Cmas (N-acylneuraminate cytidylyltransferase) in Rattus norvegicus

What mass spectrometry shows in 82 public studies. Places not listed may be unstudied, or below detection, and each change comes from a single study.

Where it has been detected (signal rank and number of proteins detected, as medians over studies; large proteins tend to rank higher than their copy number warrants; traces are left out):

• submandibular gland — #570 of 4700 (1 study)
• prostate — #670 of 3900 (1 study)
• INS-1 832/13 cells — #710 of 3200 (1 study)
• medial amygdala — #880 of 4500 (1 study)
• neurointermediate lobe of pituitary — #1200 of 7400 (2 studies, 1100 to 1200)
• lateral septum — #870 of 3800 (1 study)
• INS-1E cells — #1100 of 6300 (2 studies, 880 to 1400)
• cortical neurons — #880 of 3300 (2 studies, 440 to 1300)
• colon — #710 of 1800 (1 study)
• cerebellum molecular layer — #1200 of 5100 (1 study)
• nucleus accumbens — #1300 of 5900 (2 studies, 1300 to 1400)
• retina — #480 of 690 (1 study)
• PC12 cells — #1000 of 2900 (2 studies, 840 to 1200)
• liver — #1200 of 3300 (12 studies, middle half 900 to 1300)
• oligodendrocyte precursor cells — #1200 of 3400 (1 study)
• medial prefrontal cortex — #1400 of 4500 (1 study)
• INS-1 cells — #1500 of 5000 (1 study)
• frontal cortex — #1600 of 5800 (2 studies, 1500 to 1700)
• glomerulus — #1700 of 6200 (1 study)
• cochlea — #1100 of 2000 (1 study)
• testis — #1300 of 3000 (4 studies, 1100 to 1500)
• kidney tubules — #1900 of 5900 (1 study)
• kidney — #1600 of 4000 (6 studies, 1100 to 3500)
• hippocampus — #1700 of 4600 (8 studies, middle half 1500 to 1900)
• right atrium — #1900 of 5700 (1 study)
• brain — #1400 of 2800 (7 studies, 1200 to 2900)
• bone marrow mesenchymal stromal cells — #2200 of 7300 (1 study)
• trigeminal ganglion — #1800 of 4800 (1 study)
• cerebellar white matter — #1800 of 4900 (1 study)
• left atrium — #2000 of 5600 (1 study)
• cardiomyocyte-neuron co-culture — #1400 of 2500 (1 study)
• lung — #2000 of 5100 (3 studies, 1300 to 2300)
• cultured neuronal cells — #2400 of 6300 (1 study)
• spleen — #1600 of 2600 (1 study)
• ovary — #1500 of 2400 (1 study)
• primary hepatocytes — #1500 of 2200 (1 study)
• spinal cord — #2400 of 5500 (4 studies, 1000 to 4400)
• heart — #2300 of 4600 (5 studies, 1500 to 2800)
• heart left ventricle — #1900 of 3400 (3 studies, 1000 to 2300)
• right ventricle — #2400 of 5300 (1 study)
• atrial cardiomyocytes — #2200 of 4400 (1 study)
• neocortex — #1900 of 3300 (1 study)
• thymus — #2200 of 3800 (1 study)
• primitive heart tube — #3000 of 7100 (1 study)
• cardiomyocytes — #2400 of 4700 (2 studies, 2200 to 2700)
• left ventricle — #2700 of 5400 (1 study)
• NR8383 cells — #2900 of 6000 (1 study)
• R28 cells — #2400 of 4200 (1 study)
• cerebral cortex — #2400 of 3900 (1 study)
• Sertoli cells — #2800 of 4400 (1 study)
• heart primordium — #4900 of 7200 (1 study)

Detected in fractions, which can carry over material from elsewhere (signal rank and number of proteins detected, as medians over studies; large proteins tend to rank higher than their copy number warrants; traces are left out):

• forebrain, nucleus — #57 of 850 (1 study)
• INS-1E cells, membranes — #310 of 9300 (1 study)
• liver, microsomes — #1200 of 5400 (1 study)
• INS-1E cells, nucleus — #1700 of 9300 (1 study)

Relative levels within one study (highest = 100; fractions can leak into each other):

• liver 100, testis 84, brain 66, kidney 60, down to heart 14
• testis 100, kidney 73, lung 52, skeletal muscle 24
• fractions of INS-1E cells: membranes 100, whole 31, nucleus 16, cytoplasm 3

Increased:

• angiotumoroid (tumor cells plus microvascular fragments) vs microvascular fragment spheroid [angiotumoroids of primary rat breast tumor cells co-cultured with adipose-derived microvascular fragments in low-attachment culture vs spheroids of rat adipose-derived microvascular fragments grown in low-attachment culture]: 1.6× (n=4)
• 3 days of differentiation vs undifferentiated myoblasts [membrane-enriched fraction of rat L6 myoblast cell line differentiated into myotubes]: 1.4× (n=3)
• 7-day myotubes vs undifferentiated myoblasts [membrane-enriched fraction of rat L6 myoblast cell line differentiated into myotubes]: 2× (n=3)
• Torin1 vs untreated, Tex264 knockout [rat RCS chondrosarcoma cells]: 1.5× (n=4)

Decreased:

• bronchopulmonary dysplasia model with vehicle vs sham [lungs of neonatal rats]: quantified only in Sham (n=6)

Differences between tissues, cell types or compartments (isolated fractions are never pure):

• cytoplasm vs total lysate [Rattus norvegicus INS-1E cells]: 15× lower (n=3)
• membrane fraction vs total lysate [Rattus norvegicus INS-1E cells]: 2.6× higher (n=3)
• nucleus vs total lysate [Rattus norvegicus INS-1E cells]: 1.9× lower (n=3)
• left atrium vs left ventricle [heart tissue of rats]: 1.8× higher (n=3)
• skeletal muscle vs heart [Rattus norvegicus]: 3.5× higher (n=8, technical repeats)
• leg muscle vs kidney [Rattus norvegicus]: 2.9× lower (n=4)